Title: BLVRB – Biliverdin reductase B, Macaca fascicularis

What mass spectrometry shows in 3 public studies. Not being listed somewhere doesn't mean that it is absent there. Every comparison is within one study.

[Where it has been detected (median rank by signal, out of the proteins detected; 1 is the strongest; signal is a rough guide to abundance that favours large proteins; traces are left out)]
- liver [no. 220 of 4300 (1 study)]
- spinal cord [no. 840 of 5200 (1 study)]
- cerebral cortex [no. 1100 of 5300 (1 study)]

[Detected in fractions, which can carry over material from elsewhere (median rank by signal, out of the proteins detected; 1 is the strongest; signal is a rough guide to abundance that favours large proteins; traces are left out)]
- cerebral cortex, synaptosomes [no. 540 of 7900 (1 study)]